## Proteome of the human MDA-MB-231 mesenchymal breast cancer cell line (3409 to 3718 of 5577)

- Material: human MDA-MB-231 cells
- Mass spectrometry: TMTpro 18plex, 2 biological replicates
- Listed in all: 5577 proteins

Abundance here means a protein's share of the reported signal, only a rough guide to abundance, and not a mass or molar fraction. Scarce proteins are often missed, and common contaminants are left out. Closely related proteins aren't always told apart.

- JPT1 Jupiter microtubule associated homolog 1 [Q9UK76]	67 ppm
- COX7A2 Cytochrome c oxidase subunit 7A2, mitochondrial [P14406]	67 ppm
- VANGL1 Vang-like protein 1 [Q8TAA9]	67 ppm
- GTF2B Transcription initiation factor IIB [Q00403]	67 ppm
- PRPF18 Pre-mRNA-splicing factor 18 [Q99633]	67 ppm
- STARD13 StAR-related lipid transfer protein 13 [Q9Y3M8]	67 ppm
- TSFM Elongation factor Ts, mitochondrial [P43897]	67 ppm
- EMC7 Endoplasmic reticulum membrane protein complex subunit 7 [Q9NPA0]	67 ppm
- SENP7 Sentrin-specific protease 7 [Q9BQF6]	67 ppm
- GSTM2 Glutathione S-transferase Mu 2 [P28161]	67 ppm
- UBAP2 Ubiquitin-associated protein 2 [Q5T6F2]	67 ppm
- TJAP1 Tight junction-associated protein 1 [Q5JTD0]	67 ppm
- ZC3H7B Zinc finger CCCH domain-containing protein 7B [Q9UGR2]	67 ppm
- ZFP91 E3 ubiquitin-protein ligase ZFP91 [Q96JP5]	67 ppm
- SNX17 Sorting nexin-17 [Q15036]	67 ppm
- SPOUT1 28S rRNA (uridine-N(3))-methyltransferase [Q5T280]	67 ppm
- ATP6V1D V-type proton ATPase subunit D [Q9Y5K8]	67 ppm
- POLE DNA polymerase epsilon catalytic subunit A [Q07864]	66 ppm
- ABR Active breakpoint cluster region-related protein [Q12979]	66 ppm
- SLBP Histone RNA hairpin-binding protein [Q14493]	66 ppm
- CSTF1 Cleavage stimulation factor subunit 1 [Q05048]	66 ppm
- AP4E1 AP-4 complex subunit epsilon-1 [Q9UPM8]	66 ppm
- TMEM126A Transmembrane protein 126A [Q9H061]	66 ppm
- WASHC3 WASH complex subunit 3 [Q9Y3C0]	66 ppm
- OXSM 3-oxoacyl-[acyl-carrier-protein] synthase, mitochondrial [Q9NWU1]	66 ppm
- PPP1R3D Protein phosphatase 1 regulatory subunit 3D [O95685]	66 ppm
- SMIM12 Small integral membrane protein 12 [Q96EX1]	66 ppm
- SNX12 Sorting nexin-12 [Q9UMY4]	66 ppm
- MECP2 Methyl-CpG-binding protein 2 [P51608]	66 ppm
- PSAP Prosaposin [P07602]	66 ppm
- CALD1 Caldesmon [Q05682]	66 ppm
- CPEB4 Cytoplasmic polyadenylation element-binding protein 4 [Q17RY0]	66 ppm
- SDCBP Syntenin-1 [O00560]	66 ppm
- PEX11B Peroxisomal membrane protein 11B [O96011]	66 ppm
- TMED4 Transmembrane emp24 domain-containing protein 4 [Q7Z7H5]	66 ppm
- COG8 Conserved oligomeric Golgi complex subunit 8 [Q96MW5]	66 ppm
- CHCHD6 MICOS complex subunit MIC25 [Q9BRQ6]	66 ppm
- PIK3CA Phosphatidylinositol 4,5-bisphosphate 3-kinase catalytic subunit alpha isoform [P42336]	66 ppm
- SETD2 Histone-lysine N-methyltransferase SETD2 [Q9BYW2]	66 ppm
- NFS1 Cysteine desulfurase [Q9Y697]	66 ppm
- RANBP6 Ran-binding protein 6 [O60518]	66 ppm
- STARD7 StAR-related lipid transfer protein 7, mitochondrial [Q9NQZ5]	66 ppm
- WDR41 WD repeat-containing protein 41 [Q9HAD4]	66 ppm
- C1orf122 Uncharacterized protein C1orf122 [Q6ZSJ8]	66 ppm
- TAB1 TGF-beta-activated kinase 1 and MAP3K7-binding protein 1 [Q15750]	66 ppm
- CYC1 Cytochrome c1, heme protein, mitochondrial [P08574]	66 ppm
- H2AC20 Histone H2A type 2-C [Q16777]	66 ppm
- PRRC2B Protein PRRC2B [Q5JSZ5]	66 ppm
- CHMP1B Charged multivesicular body protein 1b [Q7LBR1]	66 ppm
- MGAT2 Alpha-1,6-mannosyl-glycoprotein 2-beta-N-acetylglucosaminyltransferase [Q10469]	65 ppm
- ADAM10 Disintegrin and metalloproteinase domain-containing protein 10 [O14672]	65 ppm
- DUS2 tRNA-dihydrouridine(20) synthase [NAD(P)+]-like [Q9NX74]	65 ppm
- ALKBH6 Probable RNA/DNA demethylase ALKBH6 [Q3KRA9]	65 ppm
- RFX1 MHC class II regulatory factor RFX1 [P22670]	65 ppm
- MICALL1 MICAL-like protein 1 [Q8N3F8]	65 ppm
- TMEM209 Transmembrane protein 209 [Q96SK2]	65 ppm
- TLK1 Serine/threonine-protein kinase tousled-like 1 [Q9UKI8]	65 ppm
- TMEM97 Sigma intracellular receptor 2 [Q5BJF2]	65 ppm
- ZC3H4 Zinc finger CCCH domain-containing protein 4 [Q9UPT8]	65 ppm
- UBE2Z Ubiquitin-conjugating enzyme E2 Z [Q9H832]	65 ppm
- APBB2 Amyloid beta precursor protein binding family B member 2 [Q92870]	65 ppm
- IGBP1 Immunoglobulin-binding protein 1 [P78318]	65 ppm
- HGH1 Protein HGH1 homolog [Q9BTY7]	65 ppm
- CCNA2 Cyclin-A2 [P20248]	65 ppm
- COQ9 Ubiquinone biosynthesis protein COQ9, mitochondrial [O75208]	65 ppm
- PSPH Phosphoserine phosphatase [P78330]	65 ppm
- TOP3B DNA topoisomerase 3-beta-1 [O95985]	65 ppm
- GGCX Vitamin K-dependent gamma-carboxylase [P38435]	65 ppm
- EPHX4 Epoxide hydrolase 4 [Q8IUS5]	65 ppm
- PRTFDC1 Phosphoribosyltransferase domain-containing protein 1 [Q9NRG1]	65 ppm
- OCIAD1 OCIA domain-containing protein 1 [Q9NX40]	65 ppm
- MICAL1 [F-actin]-monooxygenase MICAL1 [Q8TDZ2]	65 ppm
- ICE2 Little elongation complex subunit 2 [Q659A1]	65 ppm
- ABL2 Tyrosine-protein kinase ABL2 [P42684]	65 ppm
- SRSF7 Serine/arginine-rich splicing factor 7 [Q16629]	65 ppm
- NEDD1 Protein NEDD1 [Q8NHV4]	65 ppm
- BAK1 Bcl-2 homologous antagonist/killer [Q16611]	65 ppm
- MCM3AP Germinal-center associated nuclear protein [O60318]	65 ppm
- CMTR1 Cap-specific mRNA (nucleoside-2'-O-)-methyltransferase 1 [Q8N1G2]	65 ppm
- GSTCD Glutathione S-transferase C-terminal domain-containing protein [Q8NEC7]	65 ppm
- BUB1B Mitotic checkpoint serine/threonine-protein kinase BUB1 beta [O60566]	65 ppm
- NAV2 Neuron navigator 2 [Q8IVL1]	65 ppm
- CSNK1G3 Casein kinase I isoform gamma-3 [Q9Y6M4]	65 ppm
- KMT2A Histone-lysine N-methyltransferase 2A [Q03164]	65 ppm
- RRM2B Ribonucleoside-diphosphate reductase subunit M2 B [Q7LG56]	65 ppm
- SERPINB8 Serpin B8 [P50452]	65 ppm
- SIL1 Nucleotide exchange factor SIL1 [Q9H173]	65 ppm
- RPS6KB1 Ribosomal protein S6 kinase beta-1 [P23443]	64 ppm
- MTERF3 Transcription termination factor 3, mitochondrial [Q96E29]	64 ppm
- BPHL Serine hydrolase BPHL [Q86WA6]	64 ppm
- WDR76 WD repeat-containing protein 76 [Q9H967]	64 ppm
- BABAM1 BRISC and BRCA1-A complex member 1 [Q9NWV8]	64 ppm
- SSR4 Translocon-associated protein subunit delta [P51571]	64 ppm
- CARS2 Probable cysteine--tRNA ligase, mitochondrial [Q9HA77]	64 ppm
- UBE3D E3 ubiquitin-protein ligase E3D [Q7Z6J8]	64 ppm
- TAOK1 Serine/threonine-protein kinase TAO1 [Q7L7X3]	64 ppm
- ASMTL Probable bifunctional dTTP/UTP pyrophosphatase/methyltransferase protein [O95671]	64 ppm
- ARMC8 Armadillo repeat-containing protein 8 [Q8IUR7]	64 ppm
- GLIPR1 Glioma pathogenesis-related protein 1 [P48060]	64 ppm
- IRAK1 Interleukin-1 receptor-associated kinase 1 [P51617]	64 ppm
- PKP2 Plakophilin-2 [Q99959]	64 ppm
- FBXO38 F-box only protein 38 [Q6PIJ6]	64 ppm
- DHCR24 Delta(24)-sterol reductase [Q15392]	64 ppm
- CBX8 Chromobox protein homolog 8 [Q9HC52]	64 ppm
- CHD2 Chromodomain-helicase-DNA-binding protein 2 [O14647]	64 ppm
- TMEM109 Voltage-gated monoatomic cation channel TMEM109 [Q9BVC6]	64 ppm
- PHKA2 Phosphorylase b kinase regulatory subunit alpha, liver isoform [P46019]	64 ppm
- ATP5PF ATP synthase peripheral stalk subunit F6, mitochondrial [P18859]	63 ppm
- ACAD10 Acyl-CoA dehydrogenase family member 10 [Q6JQN1]	63 ppm
- PHF10 PHD finger protein 10 [Q8WUB8]	63 ppm
- OTUD4 OTU domain-containing protein 4 [Q01804]	63 ppm
- SRSF2 Serine/arginine-rich splicing factor 2 [Q01130]	63 ppm
- PPIC Peptidyl-prolyl cis-trans isomerase C [P45877]	63 ppm
- PGM2L1 Glucose 1,6-bisphosphate synthase [Q6PCE3]	63 ppm
- GMEB1 Glucocorticoid modulatory element-binding protein 1 [Q9Y692]	63 ppm
- TMEM131 Transmembrane protein 131 [Q92545]	63 ppm
- KIAA1143 Uncharacterized protein KIAA1143 [Q96AT1]	63 ppm
- EDRF1 Erythroid differentiation-related factor 1 [Q3B7T1]	63 ppm
- CLNS1A Methylosome subunit pICln [P54105]	63 ppm
- CHMP2A Charged multivesicular body protein 2a [O43633]	63 ppm
- XXYLT1 Xyloside xylosyltransferase 1 [Q8NBI6]	63 ppm
- RIN1 Ras and Rab interactor 1 [Q13671]	63 ppm
- TOR1AIP2 Torsin-1A-interacting protein 2 [Q8NFQ8]	63 ppm
- GRB7 Growth factor receptor-bound protein 7 [Q14451]	63 ppm
- TRMT11 tRNA (guanine(10)-N(2))-methyltransferase TRMT11 [Q7Z4G4]	63 ppm
- ALAS1 5-aminolevulinate synthase, non-specific, mitochondrial [P13196]	63 ppm
- ANKRD52 Serine/threonine-protein phosphatase 6 regulatory ankyrin repeat subunit C [Q8NB46]	63 ppm
- ALG6 Dolichyl pyrophosphate Man9GlcNAc2 alpha-1,3-glucosyltransferase [Q9Y672]	63 ppm
- ATG12 Ubiquitin-like protein ATG12 [O94817]	63 ppm
- TBC1D24 TBC1 domain family member 24 [Q9ULP9]	63 ppm
- MED21 Mediator of RNA polymerase II transcription subunit 21 [Q13503]	63 ppm
- TRMT13 tRNA:m(4)X modification enzyme TRM13 homolog [Q9NUP7]	63 ppm
- TUBB2A Tubulin beta-2A chain [Q13885]	63 ppm
- LCMT2 tRNA wybutosine-synthesizing protein 4 [O60294]	63 ppm
- ASCC2 Activating signal cointegrator 1 complex subunit 2 [Q9H1I8]	63 ppm
- MEAK7 MTOR-associated protein MEAK7 [Q6P9B6]	63 ppm
- WDR26 WD repeat-containing protein 26 [Q9H7D7]	63 ppm
- TUT4 Terminal uridylyltransferase 4 [Q5TAX3]	63 ppm
- AVEN Cell death regulator Aven [Q9NQS1]	63 ppm
- NIPSNAP3A Protein NipSnap homolog 3A [Q9UFN0]	63 ppm
- RABL6 Rab-like protein 6 [Q3YEC7]	63 ppm
- PSMG3 Proteasome assembly chaperone 3 [Q9BT73]	63 ppm
- FOXP1 Forkhead box protein P1 [Q9H334]	63 ppm
- LENG8 Leukocyte receptor cluster member 8 [Q96PV6]	63 ppm
- BEND3 BEN domain-containing protein 3 [Q5T5X7]	63 ppm
- NXN Nucleoredoxin [Q6DKJ4]	63 ppm
- BOLA2 BolA-like protein 2 [Q9H3K6]	62 ppm
- FBXO7 F-box only protein 7 [Q9Y3I1]	62 ppm
- RBM23 Probable RNA-binding protein 23 [Q86U06]	62 ppm
- AGFG1 Arf-GAP domain and FG repeat-containing protein 1 [P52594]	62 ppm
- MAIP1 m-AAA protease-interacting protein 1, mitochondrial [Q8WWC4]	62 ppm
- USP13 Ubiquitin carboxyl-terminal hydrolase 13 [Q92995]	62 ppm
- H2AC25 Histone H2A type 3 [Q7L7L0]	62 ppm
- CHKA Choline kinase alpha [P35790]	62 ppm
- ERI1 3'-5' exoribonuclease 1 [Q8IV48]	62 ppm
- POLR2L DNA-directed RNA polymerases I, II, and III subunit RPABC5 [P62875]	62 ppm
- DYNLL2 Dynein light chain 2, cytoplasmic [Q96FJ2]	62 ppm
- STAM2 Signal transducing adapter molecule 2 [O75886]	62 ppm
- COPS7B COP9 signalosome complex subunit 7b [Q9H9Q2]	62 ppm
- CCDC59 Thyroid transcription factor 1-associated protein 26 [Q9P031]	62 ppm
- L3HYPDH Trans-3-hydroxy-L-proline dehydratase [Q96EM0]	62 ppm
- LRRC8E Volume-regulated anion channel subunit LRRC8E [Q6NSJ5]	62 ppm
- POP4 Ribonuclease P protein subunit p29 [O95707]	62 ppm
- DGLUCY D-glutamate cyclase, mitochondrial [Q7Z3D6]	62 ppm
- LRP1 Prolow-density lipoprotein receptor-related protein 1 [Q07954]	62 ppm
- ERGIC3 Endoplasmic reticulum-Golgi intermediate compartment protein 3 [Q9Y282]	62 ppm
- FANCA Fanconi anemia group A protein [O15360]	62 ppm
- NIPSNAP1 Protein NipSnap homolog 1 [Q9BPW8]	62 ppm
- CAMK2D Calcium/calmodulin-dependent protein kinase type II subunit delta [Q13557]	62 ppm
- WDR18 WD repeat-containing protein 18 [Q9BV38]	62 ppm
- ENOPH1 Enolase-phosphatase E1 [Q9UHY7]	62 ppm
- GOLPH3L Golgi phosphoprotein 3-like [Q9H4A5]	62 ppm
- MOV10 Helicase MOV-10 [Q9HCE1]	62 ppm
- NDRG1 Protein NDRG1 [Q92597]	62 ppm
- IFT27 Intraflagellar transport protein 27 homolog [Q9BW83]	62 ppm
- SAMD1 Sterile alpha motif domain-containing protein 1 [Q6SPF0]	62 ppm
- SRC Proto-oncogene tyrosine-protein kinase Src [P12931]	61 ppm
- ALAD Delta-aminolevulinic acid dehydratase [P13716]	61 ppm
- PPP4C Serine/threonine-protein phosphatase 4 catalytic subunit [P60510]	61 ppm
- KLHDC4 Kelch domain-containing protein 4 [Q8TBB5]	61 ppm
- RHOA Transforming protein RhoA [P61586]	61 ppm
- CASP1 Caspase-1 [P29466]	61 ppm
- GIT2 ARF GTPase-activating protein GIT2 [Q14161]	61 ppm
- ACOT13 Acyl-coenzyme A thioesterase 13 [Q9NPJ3]	61 ppm
- PADI2 Protein-arginine deiminase type-2 [Q9Y2J8]	61 ppm
- TBCK TBC domain-containing protein kinase-like protein [Q8TEA7]	61 ppm
- TFAP2A Transcription factor AP-2-alpha [P05549]	61 ppm
- FAM20B Glycosaminoglycan xylosylkinase [O75063]	61 ppm
- FPGS Folylpolyglutamate synthase, mitochondrial [Q05932]	61 ppm
- PPIG Peptidyl-prolyl cis-trans isomerase G [Q13427]	61 ppm
- ANTXR2 Anthrax toxin receptor 2 [P58335]	61 ppm
- MRS2 Magnesium transporter MRS2 homolog, mitochondrial [Q9HD23]	61 ppm
- DDX59 Probable ATP-dependent RNA helicase DDX59 [Q5T1V6]	61 ppm
- IRF2BP1 Interferon regulatory factor 2-binding protein 1 [Q8IU81]	61 ppm
- FNTA Protein farnesyltransferase/geranylgeranyltransferase type-1 subunit alpha [P49354]	61 ppm
- SLC4A7 Sodium bicarbonate cotransporter 3 [Q9Y6M7]	61 ppm
- MRI1 Methylthioribose-1-phosphate isomerase [Q9BV20]	61 ppm
- MAP7D1 MAP7 domain-containing protein 1 [Q3KQU3]	61 ppm
- CCS Copper chaperone for superoxide dismutase [O14618]	61 ppm
- SQSTM1 Sequestosome-1 [Q13501]	61 ppm
- TBK1 Serine/threonine-protein kinase TBK1 [Q9UHD2]	61 ppm
- ITGB2 Integrin beta-2 [P05107]	61 ppm
- SIPA1L1 Signal-induced proliferation-associated 1-like protein 1 [O43166]	60 ppm
- SH3BGRL3 SH3 domain-binding glutamic acid-rich-like protein 3 [Q9H299]	60 ppm
- DPH2 2-(3-amino-3-carboxypropyl)histidine synthase subunit 2 [Q9BQC3]	60 ppm
- HAT1 Histone acetyltransferase type B catalytic subunit [O14929]	60 ppm
- AHR Aryl hydrocarbon receptor [P35869]	60 ppm
- RBFOX2 RNA binding protein fox-1 homolog 2 [O43251]	60 ppm
- CERS2 Ceramide synthase 2 [Q96G23]	60 ppm
- ZNG1C Zinc-regulated GTPase metalloprotein activator 1C [Q5JTY5]	60 ppm
- TARBP1 tRNA (guanosine(18)-2'-O)-methyltransferase TARBP1 [Q13395]	60 ppm
- ENOSF1 Mitochondrial enolase superfamily member 1 [Q7L5Y1]	60 ppm
- PRC1 Protein regulator of cytokinesis 1 [O43663]	60 ppm
- MANBA Beta-mannosidase [O00462]	60 ppm
- COG5 Conserved oligomeric Golgi complex subunit 5 [Q9UP83]	60 ppm
- ATP6V1B2 V-type proton ATPase subunit B, brain isoform [P21281]	60 ppm
- BRIP1 Fanconi anemia group J protein [Q9BX63]	60 ppm
- FAF2 FAS-associated factor 2 [Q96CS3]	60 ppm
- MAP2K6 Dual specificity mitogen-activated protein kinase kinase 6 [P52564]	60 ppm
- GTF2H2 General transcription factor IIH subunit 2 [Q13888]	60 ppm
- QNG1 Queuosine 5'-phosphate N-glycosylase/hydrolase [Q5T6V5]	60 ppm
- MEMO1 Protein MEMO1 [Q9Y316]	60 ppm
- SEMA3C Semaphorin-3C [Q99985]	60 ppm
- NDUFAF1 Complex I intermediate-associated protein 30, mitochondrial [Q9Y375]	60 ppm
- MED6 Mediator of RNA polymerase II transcription subunit 6 [O75586]	60 ppm
- SLC36A1 Proton-coupled amino acid transporter 1 [Q7Z2H8]	60 ppm
- PIP4K2A Phosphatidylinositol 5-phosphate 4-kinase type-2 alpha [P48426]	60 ppm
- NANP N-acylneuraminate-9-phosphatase [Q8TBE9]	60 ppm
- TRAF6 TNF receptor-associated factor 6 [Q9Y4K3]	60 ppm
- MPST 3-mercaptopyruvate sulfurtransferase [P25325]	60 ppm
- SLC27A1 Long-chain fatty acid transport protein 1 [Q6PCB7]	60 ppm
- PHRF1 PHD and RING finger domain-containing protein 1 [Q9P1Y6]	60 ppm
- ERCC6L DNA excision repair protein ERCC-6-like [Q2NKX8]	60 ppm
- SPAST Spastin [Q9UBP0]	60 ppm
- SLC12A9 Solute carrier family 12 member 9 [Q9BXP2]	60 ppm
- MASTL Serine/threonine-protein kinase greatwall [Q96GX5]	60 ppm
- IFIH1 Interferon-induced helicase C domain-containing protein 1 [Q9BYX4]	60 ppm
- DDR1 Epithelial discoidin domain-containing receptor 1 [Q08345]	60 ppm
- SHCBP1 SHC SH2 domain-binding protein 1 [Q8NEM2]	60 ppm
- ENAH Protein enabled homolog [Q8N8S7]	60 ppm
- NELFA Negative elongation factor A [Q9H3P2]	60 ppm
- SRSF10 Serine/arginine-rich splicing factor 10 [O75494]	60 ppm
- CSTF2 Cleavage stimulation factor subunit 2 [P33240]	60 ppm
- ITPR2 Inositol 1,4,5-trisphosphate-gated calcium channel ITPR2 [Q14571]	59 ppm
- FAM241A Uncharacterized protein FAM241A [Q8N8J7]	59 ppm
- CD9 CD9 antigen [P21926]	59 ppm
- UFM1 Ubiquitin-fold modifier 1 [P61960]	59 ppm
- HINT2 Adenosine 5'-monophosphoramidase HINT2 [Q9BX68]	59 ppm
- PIGK GPI-anchor transamidase [Q92643]	59 ppm
- PPP2R5A Serine/threonine-protein phosphatase 2A 56 kDa regulatory subunit alpha isoform [Q15172]	59 ppm
- ORC4 Origin recognition complex subunit 4 [O43929]	59 ppm
- SUN2 SUN domain-containing protein 2 [Q9UH99]	59 ppm
- TLCD4 TLC domain-containing protein 4 [Q96MV1]	59 ppm
- TCF20 Transcription factor 20 [Q9UGU0]	59 ppm
- NEXN Nexilin [Q0ZGT2]	59 ppm
- TPBG Trophoblast glycoprotein [Q13641]	59 ppm
- NDUFB11 NADH dehydrogenase [ubiquinone] 1 beta subcomplex subunit 11, mitochondrial [Q9NX14]	59 ppm
- MTIF3 Translation initiation factor IF-3, mitochondrial [Q9H2K0]	59 ppm
- CACTIN Splicing factor Cactin [Q8WUQ7]	59 ppm
- MEA1 Male-enhanced antigen 1 [Q16626]	59 ppm
- PPIL3 Peptidyl-prolyl cis-trans isomerase-like 3 [Q9H2H8]	59 ppm
- FADD FAS-associated death domain protein [Q13158]	59 ppm
- RALBP1 RalA-binding protein 1 [Q15311]	59 ppm
- SCRN3 Secernin-3 [Q0VDG4]	59 ppm
- RPS29 Small ribosomal subunit protein uS14 [P62273]	59 ppm
- SNRPC U1 small nuclear ribonucleoprotein C [P09234]	59 ppm
- PPIE Peptidyl-prolyl cis-trans isomerase E [Q9UNP9]	59 ppm
- SEC11A Signal peptidase complex catalytic subunit SEC11A [P67812]	59 ppm
- HAUS5 HAUS augmin-like complex subunit 5 [O94927]	59 ppm
- ACBD6 Acyl-CoA-binding domain-containing protein 6 [Q9BR61]	59 ppm
- MED13L Mediator of RNA polymerase II transcription subunit 13-like [Q71F56]	59 ppm
- PKP4 Plakophilin-4 [Q99569]	59 ppm
- POLE3 DNA polymerase epsilon subunit 3 [Q9NRF9]	59 ppm
- CDC34 Ubiquitin-conjugating enzyme E2 R1 [P49427]	58 ppm
- USP53 Ubiquitin carboxyl-terminal hydrolase 53 [Q70EK8]	58 ppm
- ARL6 ADP-ribosylation factor-like protein 6 [Q9H0F7]	58 ppm
- EWSR1 RNA-binding protein EWS [Q01844]	58 ppm
- RPRD2 Regulation of nuclear pre-mRNA domain-containing protein 2 [Q5VT52]	58 ppm
- GATC Glutamyl-tRNA(Gln) amidotransferase subunit C, mitochondrial [O43716]	58 ppm
- TTC19 Tetratricopeptide repeat protein 19, mitochondrial [Q6DKK2]	58 ppm
- EGLN1 Egl nine homolog 1 [Q9GZT9]	58 ppm
- INTS8 Integrator complex subunit 8 [Q75QN2]	58 ppm
- MTFR1L Mitochondrial fission regulator 1-like [Q9H019]	58 ppm
- NCOA7 Nuclear receptor coactivator 7 [Q8NI08]	58 ppm
- NLRX1 NLR family member X1 [Q86UT6]	58 ppm
- TDRKH Tudor and KH domain-containing protein [Q9Y2W6]	58 ppm
- MTHFD2 Bifunctional methylenetetrahydrofolate dehydrogenase/cyclohydrolase, mitochondrial [P13995]	58 ppm
- CNPY2 Protein canopy homolog 2 [Q9Y2B0]	58 ppm
- MOCOS Molybdenum cofactor sulfurase [Q96EN8]	58 ppm
- MACO1 Macoilin [Q8N5G2]	58 ppm
- SMAD2 Mothers against decapentaplegic homolog 2 [Q15796]	58 ppm
- PMF1 Polyamine-modulated factor 1 [Q6P1K2]	58 ppm
- HEBP1 Heme-binding protein 1 [Q9NRV9]	58 ppm
- AKAP12 A-kinase anchor protein 12 [Q02952]	58 ppm
- H3-7 Histone H3-7 [Q5TEC6]	58 ppm
- KIF3B Kinesin-like protein KIF3B [O15066]	58 ppm
- PANK2 Pantothenate kinase 2, mitochondrial [Q9BZ23]	58 ppm
- SCO2 Protein SCO2 homolog, mitochondrial [O43819]	58 ppm
- GTPBP2 GTP-binding protein 2 [Q9BX10]	58 ppm
- RNF121 E3 ubiquitin ligase RNF121 [Q9H920]	58 ppm
- MLPH Melanophilin [Q9BV36]	58 ppm
- CDK16 Cyclin-dependent kinase 16 [Q00536]	58 ppm
- RABGEF1 Rab5 GDP/GTP exchange factor [Q9UJ41]	58 ppm
- LMAN2L VIP36-like protein [Q9H0V9]	58 ppm
- PSMB9 Proteasome subunit beta type-9 [P28065]	58 ppm
- TRMU Mitochondrial tRNA-specific 2-thiouridylase 1 [O75648]	58 ppm
- GHDC GH3 domain-containing protein [Q8N2G8]	58 ppm
- TPP1 Tripeptidyl-peptidase 1 [O14773]	58 ppm
- PAXX Protein PAXX [Q9BUH6]	58 ppm
- RSL24D1 Probable ribosome biogenesis protein RLP24 [Q9UHA3]	58 ppm